Title: MGAL_10B029839 – DNA endonuclease RBBP8 in Mytilus galloprovincialis

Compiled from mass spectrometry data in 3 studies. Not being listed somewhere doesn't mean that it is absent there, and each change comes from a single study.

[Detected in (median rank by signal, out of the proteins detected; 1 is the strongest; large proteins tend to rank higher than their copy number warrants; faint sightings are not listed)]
* oocytes: rank 440 of 2700 (1 study)
* gill: rank 640 of 3600 (1 study)
* hemocytes: rank 420 of 1100 (1 study)